Phosphatidylinositol specific phospholipase C X domain containing 3 (PLCXD3) in Sus scrofa [A0A4X1T0H4]

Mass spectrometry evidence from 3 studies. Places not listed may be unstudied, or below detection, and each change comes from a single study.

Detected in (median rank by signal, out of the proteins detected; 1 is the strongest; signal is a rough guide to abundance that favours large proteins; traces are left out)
- pituitary gland [#2100 of 6400 (1 study)]
- cerebral cortex [#2000 of 4600 (1 study)]
- caudate nucleus [#2800 of 5100 (1 study)]
- pancreas [#3400 of 6000 (1 study)]